LOC100057176 – Sushi domain-containing protein in Equus caballus

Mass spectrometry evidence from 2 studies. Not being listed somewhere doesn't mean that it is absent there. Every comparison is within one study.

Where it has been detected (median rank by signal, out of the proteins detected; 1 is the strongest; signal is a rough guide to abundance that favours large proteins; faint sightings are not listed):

  superficial digital flexor tendon | #680 of 4600 (1 study)
  deep digital flexor tendon | #920 of 3900 (1 study)
  common digital extensor tendon | #990 of 3800 (1 study)
  articular cartilage | #1500 of 3000 (1 study)

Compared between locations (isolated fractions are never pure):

  Equus caballus; superficial digital flexor tendon vs common digital extensor tendon: 1.6x higher (n=19)